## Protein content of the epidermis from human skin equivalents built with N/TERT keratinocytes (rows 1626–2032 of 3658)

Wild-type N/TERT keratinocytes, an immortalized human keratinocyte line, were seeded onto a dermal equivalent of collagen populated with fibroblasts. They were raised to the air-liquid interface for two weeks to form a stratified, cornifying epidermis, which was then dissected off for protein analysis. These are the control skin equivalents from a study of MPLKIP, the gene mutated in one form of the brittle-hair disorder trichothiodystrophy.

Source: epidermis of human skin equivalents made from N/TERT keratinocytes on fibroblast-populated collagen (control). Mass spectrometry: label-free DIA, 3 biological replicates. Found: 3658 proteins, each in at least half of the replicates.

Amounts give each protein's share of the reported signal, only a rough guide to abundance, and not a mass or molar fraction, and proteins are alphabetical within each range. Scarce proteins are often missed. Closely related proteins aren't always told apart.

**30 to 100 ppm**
AAMP; AP2A2; APPL1; CBX5; CLNS1A; CRTAP; CTSZ; CXCL14; DCTD; DCTN5; DDRGK1; DFFA; DTYMK; DUSP23; EMG1; F11R; FBLN2; FIP1L1; FN3KRP; FTL; GPD2; GRWD1; HEXA; LAMTOR1; LRRFIP1.
MAP7D1; MAVS; MTA2; NDUFA7; NID1; NUP93; PFKP; POLR2C; PPID; PPP6R2; PRCP; PTK6; RAB3D; RPS27/RPS27L; RPS4Y1; RSL1D1; RTCA; SET; SH3BGRL2; SH3KBP1; SLC25A1; SLC25A11; SNAP29; STAP2; STX12.
SUMF2; TRIM16L/TRIM16; UFC1; XPOT.

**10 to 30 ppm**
AACS; AASDHPPT; ABCA12; ACACA; ACADM; ACSS2; ACTR1B; ACY1; ADD1; AFDN; AGL; AIDA; AIP; AKR1C3/AKR1C1/AKR1C2; AKT1S1; ALOX15B; AP1M1; AP1S1; APOD; ARF5; ARFGAP1; ARFGAP2; ARHGAP17; ARHGDIB; ARPIN; ASPH; ATAD3A.
ATG3; ATP6V1C1; ATP6V1C2; ATXN3; BCLAF1; BDH1; BDH2; BPGM; CAMK2D; CASP3; CASP4; CC2D1A; CCAR1; CCDC22; CCS; CETN2; CHCHD3; CHMP4A; CHORDC1; CLIP2/CLIP1; COL18A1; COMMD2; COMMD8; COPS4; CPT2; CRYBG2; CSK.
CSNK1E/CSNK1D; CSNK2A1; CSNK2A2; CTNNBL1; CYRIB; DBN1; DCAF7; DCD; DCPS; DDX27; DDX46; DNAJA3; DNAJC7; DNAJC8; DNAJC9; DPM1; DPYD; DR1; DSG2; DYNC1LI2; DYNLT1; EBNA1BP2; EEF1D; EFL1; EIF2B2; EIF2B3; EIF2B4.
EIF3G; EML4; EPHX2; ERAP2; ERC1; ERO1A; ESRP2; ESYT2; EXOC2; EXOC3; EXOC6B; FAF2; FAH; FBXO2; FDFT1; FKBP10; FLII; FNTA; FNTB; FRMD8; FXR1; GAK; GBP1/GBP2; GBP2; GDA; GID8; GJA1.
GJB2; GLUL; GMPR2; GNB2; GNL3; GNPDA2; GOLPH3; GPHN; GPX4; GSS; GTF2F2; H1-0; H1-5; HCCS; HDAC2; HDHD2; HIBADH; HINT2; HIP1R; HMGCL; HOOK1; HPGD; HS1BP3; IDH3A; IFT25; IFT27; IGF2BP3.
IMPA1; IMPDH1; ISOC2; ITPRID2; KGD4; KLK11; KLK5; KPNA2; KPRP; LAMA5; LARP1; LIN7C; LLGL1; LONP1; LRBA; LRPAP1; LRRC40; LRRC57; LSM1; LSM12; LUC7L3; LYPD5; LYPLA2; LYPLAL1; MACROH2A2; MAN1A1; MAP2K4.
MAPK14; MARS1; MBLAC2; MCM3; MCM5; MEAK7; MGLL; MIX23; MMP14; MMUT; MOB2; MOB4; MOGS; MPP7; MRI1; MRPL49; MRPS22; MRPS6; MTREX; MYBBP1A; MYH1; MYO18A; NAE1; NAGLU; NCBP1; NCDN; NCOR1.
NDUFB9; NDUFS2; NDUFS7; NDUFV1; NECTIN1; NENF; NHLRC2; NHP2; NHSL3; NLRP2; NOL3; NOP10; NOP2; NOP9; NPEPL1; NRDC; NT5C; NUDCD2; NUDCD3; NUMA1; NUP133; NUP58; NUP98; NXN; OAS2; OAS3; OGA.
OPTN; OSBPL3; OTULIN; OXCT1; P3H1; PAIP1; PCK2; PDLIM7; PEPD; PFDN4; PFDN5; PFKM; PGM3; PI4KA; PIP4K2C; PKP2; PLA2G4B; PLOD1; PLPBP; PMM2; PNPT1; POR; PPM1F; PPP1R12A; PPP4C; PPP5C; PRPF31.
PRPF4; PRPF6; PSPC1; PTGES2; PTGR2; PTK7; PUF60; PWP1; RAB6A; RABEP2; RABGGTB; RABIF; RAE1; RALA; RANBP3; RBM25; RBM39; RBMXL1; RDH13; RELCH; RMDN1; RPL8; RPP25L; RPS6KA1; SAE1; SAMD9; SAR1B.
SCRIB; SDCBP2; SDHA; SDR9C7; SEC11A; SEC24B; SEPTIN5; SF3A2; SH3GLB1; SLC25A13; SLC35A4; SMC3; SMPDL3A; SNRPD1; SNX18; SPCS3; SPECC1L; SPINT1; SPRYD4; SRP72; SRPX; SRRT; SRSF11; SRSF4; STAM; STAM2; STAT6.
STEAP4; STRN; STUB1; STX5; STX7; STXBP3; SULF2; SURF4; SWAP70; TAPBP; TBCC; THOC3; THOP1; TIPRL; TMTC3; TMX1; TNS4; TOMM40; TOP2B; TPMT; TPR; TRAPPC4; TRIP12; TRMT10C; TSNAX; TST; TSTD1.
TTC1; TUBG1/TUBG2; TXLNA; TXN2; TXNIP; UBA2; UBA5; UBAP2L; UBASH3B; UBE2O; UBFD1; UBXN6; UQCC2; URM1; USP10; VAMP3; VPS26B; VPS28; VPS33A; VPS36; VPS37B; VPS4A; WASF2; WDR43; WDR82; XRN2; YKT6.
ZNF622; ZPR1.